**Bos taurus TNKS1BP1 (Tankyrase 1 binding protein 1)**

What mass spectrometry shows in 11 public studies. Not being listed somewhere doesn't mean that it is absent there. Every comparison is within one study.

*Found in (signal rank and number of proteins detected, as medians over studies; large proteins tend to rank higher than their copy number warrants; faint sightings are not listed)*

- rumen epithelium — #210 of 3000 (1 study)
- testis — #350 of 4400 (1 study)
- anterior pituitary — #340 of 3800 (1 study)
- arcuate nucleus — #760 of 4300 (1 study)
- granulosa cells — #1200 of 4100 (1 study)
- endometrial epithelial cells — #900 of 1700 (1 study)
- MDBK cells — #1300 of 3100 (1 study)
- kidney — #1700 of 5200 (1 study)
- MDBK cells (Bos taurus with Caprine alphaherpesvirus 1) — #1300 of 3100 (1 study)
- corpus luteum — #1100 of 1700 (1 study)
- blastocyst — #1200 of 2200 (2 studies)